NT5DC3 – 5'-nucleotidase domain containing 3, Chlorocebus sabaeus [A0A0D9S212]

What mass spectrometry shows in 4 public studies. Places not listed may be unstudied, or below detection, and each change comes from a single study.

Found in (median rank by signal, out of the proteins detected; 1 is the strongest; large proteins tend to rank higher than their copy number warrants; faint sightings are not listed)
• COS-7 cells  no. 3100 of 7900 (1 study)
• Vero E6 cells  no. 2500 of 5100 (2 studies, 940 to 4100)
• Vero E6 cells (Chlorocebus sabaeus with Severe acute respiratory syndrome coronavirus 2)  no. 2500 of 4400 (3 studies, 1500 to 3900)